**Oscillatory shear stress versus static culture in human umbilical vein endothelial cells**

Human umbilical vein endothelial cells were exposed to oscillatory shear stress or kept without flow. Oscillatory shear is a back-and-forth flow that mimics conditions at arterial branch points prone to atherosclerosis. Proteins were measured in whole-cell lysates by label-free data-independent mass spectrometry.

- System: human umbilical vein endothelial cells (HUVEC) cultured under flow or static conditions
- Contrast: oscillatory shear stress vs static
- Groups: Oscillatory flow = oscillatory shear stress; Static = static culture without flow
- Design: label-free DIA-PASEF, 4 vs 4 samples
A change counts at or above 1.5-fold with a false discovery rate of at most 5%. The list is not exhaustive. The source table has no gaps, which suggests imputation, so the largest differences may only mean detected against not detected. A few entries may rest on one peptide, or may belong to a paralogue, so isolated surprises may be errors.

Of 5874 proteins compared, 70 were higher and 84 lower in “Oscillatory flow” than in “Static”.

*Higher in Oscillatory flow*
Gene	Protein	Fold
HMOX1	Heme oxygenase 1	7.9-fold
SLC7A11	Cystine/glutamate transporter	4.3-fold
PGAP6	Post-GPI attachment to proteins factor 6	4.2-fold
COL4A1	Collagen alpha-1(IV) chain	3.8-fold
SLC38A2	Sodium-coupled neutral amino acid symporter 2	3.5-fold
SEC14L1	SEC14-like protein 1	3.4-fold
KDM4A	Lysine-specific demethylase 4A	3-fold
FAR1	Fatty acyl-CoA reductase 1	2.9-fold
LAPTM5	Lysosomal-associated transmembrane protein 5	2.9-fold
PTGS2	Prostaglandin G/H synthase 2	2.8-fold
LDLR	Low-density lipoprotein receptor	2.8-fold
COL4A2	Collagen alpha-2(IV) chain	2.7-fold
SCD	Stearoyl-CoA desaturase	2.6-fold
ID3	DNA-binding protein inhibitor ID-3	2.4-fold
ROBO4	Roundabout homolog 4	2.3-fold
IL6ST	Interleukin-6 receptor subunit beta	2.2-fold
GASK1B	Golgi-associated kinase 1B	2.1-fold
UBB/UBC	Polyubiquitin-B	2.1-fold
LRIG1	Leucine-rich repeats and immunoglobulin-like domains protein 1	2.1-fold
HECW2	E3 ubiquitin-protein ligase HECW2	2.1-fold
TGFBR2	TGF-beta receptor type-2	2-fold
PDK2	[Pyruvate dehydrogenase (acetyl-transferring)] kinase isozyme 2, mitochondrial	2-fold
LRP10	Low-density lipoprotein receptor-related protein 10	2-fold
IREB2	Iron-responsive element-binding protein 2	1.9-fold
DCBLD1	Discoidin, CUB and LCCL domain-containing protein 1	1.9-fold
BMPR2	Bone morphogenetic protein receptor type-2	1.9-fold
ZHX1	Zinc fingers and homeoboxes protein 1	1.9-fold
MAGED2	Melanoma-associated antigen D2	1.9-fold
TTYH3	Protein tweety homolog 3	1.9-fold
SPPL2B	Signal peptide peptidase-like 2B	1.8-fold
KDR	Vascular endothelial growth factor receptor 2	1.8-fold
PHLDB1	Pleckstrin homology-like domain family B member 1	1.8-fold
FAR2	Fatty acyl-CoA reductase 2	1.8-fold
TSPAN15	Tetraspanin-15	1.8-fold
SH3TC1	SH3 domain and tetratricopeptide repeat-containing protein 1	1.8-fold
SERINC1	Serine incorporator 1	1.8-fold
NDRG4	Protein NDRG4	1.8-fold
RHOB	Rho-related GTP-binding protein RhoB	1.8-fold
BPGM	Bisphosphoglycerate mutase	1.8-fold
THBS1	Thrombospondin-1	1.7-fold
FLRT2	Leucine-rich repeat transmembrane protein FLRT2	1.7-fold
SELENOS	Selenoprotein S	1.7-fold
UBL5	Ubiquitin-like protein 5	1.7-fold
FBLIM1	Filamin-binding LIM protein 1	1.7-fold
ALDH1A1	Aldehyde dehydrogenase 1A1	1.7-fold
ERF	ETS domain-containing transcription factor ERF	1.7-fold
MYO10	Unconventional myosin-X	1.7-fold
TMBIM1	Protein lifeguard 3	1.7-fold
HIP1R	Huntingtin-interacting protein 1-related protein	1.7-fold
DAB2	Disabled homolog 2	1.6-fold
LIMD2	LIM domain-containing protein 2	1.6-fold
NOSIP	Nitric oxide synthase-interacting protein	1.6-fold
TIMM8B	Mitochondrial import inner membrane translocase subunit Tim8 B	1.6-fold
DBN1	Drebrin	1.6-fold
NTN4	Netrin-4	1.6-fold
AKR1C3	Aldo-keto reductase family 1 member C3	1.6-fold
WWTR1	WW domain-containing transcription regulator protein 1	1.6-fold
GCLM	Glutamate--cysteine ligase regulatory subunit	1.6-fold
JAK1	Tyrosine-protein kinase JAK1	1.6-fold
MYO1D	Unconventional myosin-Id	1.6-fold
IRGQ	Immunity-related GTPase family Q protein	1.6-fold
TNFRSF10D	Tumor necrosis factor receptor superfamily member 10D	1.5-fold
ANPEP	Aminopeptidase N	1.5-fold
TSPAN3	Tetraspanin-3	1.5-fold
UBE2H	Ubiquitin-conjugating enzyme E2 H	1.5-fold
TXNRD1	Thioredoxin reductase 1, cytoplasmic	1.5-fold
GJA1	Gap junction alpha-1 protein	1.5-fold
C5orf22	UPF0489 protein C5orf22	1.5-fold
PRRC2B	Protein PRRC2B	1.5-fold
SPG21	Maspardin	1.5-fold

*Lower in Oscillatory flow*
Gene	Protein	Fold
IL33	Interleukin-33	7.3-fold
GJA5	Gap junction alpha-5 protein	5-fold
PROS1	Vitamin K-dependent protein S	3.8-fold
ADAMTS4	A disintegrin and metalloproteinase with thrombospondin motifs 4	3.5-fold
ANGPTL4	Angiopoietin-related protein 4	3.5-fold
PPAT	Amidophosphoribosyltransferase	2.7-fold
SDHD	Succinate dehydrogenase [ubiquinone] cytochrome b small subunit, mitochondrial	2.6-fold
LOX	Protein-lysine 6-oxidase	2.6-fold
CISD1	CDGSH iron-sulfur domain-containing protein 1	2.6-fold
RPLP1	Large ribosomal subunit protein P1	2.5-fold
PLAU	Urokinase-type plasminogen activator	2.3-fold
NDC80	Kinetochore protein NDC80 homolog	2.3-fold
FBXO22	F-box only protein 22	2.3-fold
SMAD3	Mothers against decapentaplegic homolog 3	2.3-fold
PLAT	Tissue-type plasminogen activator	2.2-fold
SDHB	Succinate dehydrogenase [ubiquinone] iron-sulfur subunit, mitochondrial	2.2-fold
LAMB3	Laminin subunit beta-3	2.2-fold
IL4I1	L-amino-acid oxidase	2.1-fold
FECH	Ferrochelatase, mitochondrial	2.1-fold
DUSP6	Dual specificity protein phosphatase 6	2.1-fold
ACADS	Short-chain specific acyl-CoA dehydrogenase, mitochondrial	2.1-fold
LAMA5	Laminin subunit alpha-5	2-fold
MYRIP	Rab effector MyRIP	2-fold
SOX18	Transcription factor SOX-18	2-fold
ITGB4	Integrin beta-4	2-fold
POLD3	DNA polymerase delta subunit 3	1.9-fold
APOE	Apolipoprotein E	1.9-fold
CHCHD2P9/CHCHD2	Putative coiled-coil-helix-coiled-coil-helix domain-containing protein CHCHD2P9, mitochondrial	1.9-fold
APOL3	Apolipoprotein L3	1.9-fold
ELP3	Elongator complex protein 3	1.9-fold
GDF15	Growth/differentiation factor 15	1.9-fold
MAK16	Protein MAK16 homolog	1.9-fold
ITGA10	Integrin alpha-10	1.9-fold
CD200	OX-2 membrane glycoprotein	1.9-fold
DTX3L	E3 ubiquitin-protein ligase DTX3L	1.9-fold
DERPC	Decreased expression in renal and prostate cancer protein	1.8-fold
H1-2	Histone H1.2	1.8-fold
DAP	Death-associated protein 1	1.8-fold
ZNF22	Zinc finger protein 22	1.8-fold
CLDN5	Claudin-5	1.8-fold
USHBP1	Harmonin-binding protein USHBP1	1.8-fold
IVNS1ABP	Influenza virus NS1A-binding protein	1.8-fold
HLA-E	HLA class I histocompatibility antigen, alpha chain E	1.7-fold
QSOX1	Sulfhydryl oxidase 1	1.7-fold
ZFP36L2	mRNA decay activator protein ZFP36L2	1.7-fold
SDHA	Succinate dehydrogenase [ubiquinone] flavoprotein subunit, mitochondrial	1.7-fold
B4GAT1	Beta-1,4-glucuronyltransferase 1	1.7-fold
DKK3	Dickkopf-related protein 3	1.7-fold
TMA16	Translation machinery-associated protein 16	1.7-fold
PLAUR	Urokinase plasminogen activator surface receptor	1.7-fold
LRRC32	Transforming growth factor beta activator LRRC32	1.7-fold
MACROD1	ADP-ribose glycohydrolase MACROD1	1.7-fold
BCAM	Basal cell adhesion molecule	1.6-fold
SIL1	Nucleotide exchange factor SIL1	1.6-fold
ZNG1F/ZNG1C/ZNG1E/…	Zinc-regulated GTPase metalloprotein activator 1F	1.6-fold
GGT5	Glutathione hydrolase 5 proenzyme	1.6-fold
SRPX	Sushi repeat-containing protein SRPX	1.6-fold
CYP27A1	Sterol 26-hydroxylase, mitochondrial	1.6-fold
SIAE	Sialate O-acetylesterase	1.6-fold
CAV2	Caveolin-2	1.6-fold
EGLN1	Egl nine homolog 1	1.6-fold
OXR1	Oxidation resistance protein 1	1.6-fold
ASAH1	Acid ceramidase	1.6-fold
ABCG2	Broad substrate specificity ATP-binding cassette transporter ABCG2	1.6-fold
ITGA6	Integrin alpha-6	1.6-fold
MTIF2	Translation initiation factor IF-2, mitochondrial	1.6-fold
NDUFA12	NADH dehydrogenase [ubiquinone] 1 alpha subcomplex subunit 12	1.6-fold
PTPMT1	Phosphatidylglycerophosphatase and protein-tyrosine phosphatase 1	1.6-fold
PPT1	Palmitoyl-protein thioesterase 1	1.6-fold
RFK	Riboflavin kinase	1.6-fold
FDX2	Ferredoxin-2, mitochondrial	1.6-fold
STEAP3	Metalloreductase STEAP3	1.6-fold
H2BC11/H2BC17/H2BC3/…	Histone H2B type 1-J	1.6-fold
GGCX	Vitamin K-dependent gamma-carboxylase	1.6-fold
SAMHD1	Deoxynucleoside triphosphate triphosphohydrolase SAMHD1	1.6-fold
ITPRIP	Inositol 1,4,5-trisphosphate receptor-interacting protein	1.5-fold
PTGFRN	Prostaglandin F2 receptor negative regulator	1.5-fold
NDUFAF3	NADH dehydrogenase [ubiquinone] 1 alpha subcomplex assembly factor 3	1.5-fold
ECSIT	Evolutionarily conserved signaling intermediate in Toll pathway, mitochondrial	1.5-fold
VARS2	Valine--tRNA ligase, mitochondrial	1.5-fold
CRYBG1	Beta/gamma crystallin domain-containing protein 1	1.5-fold
CTU2	Cytoplasmic tRNA 2-thiolation protein 2	1.5-fold
IDUA	Alpha-L-iduronidase	1.5-fold
ZFP91	E3 ubiquitin-protein ligase ZFP91	1.5-fold

Heme oxygenase 1 and the cystine transporter SLC7A11 rise most; both are oxidative-stress response genes. Many of these changes also appear under steady laminar flow, so much of this list reflects exposure to flow in general rather than oscillation specifically. Interleukin-33, the arterial gap-junction protein connexin-40 (GJA5) and protein S are among the largest decreases.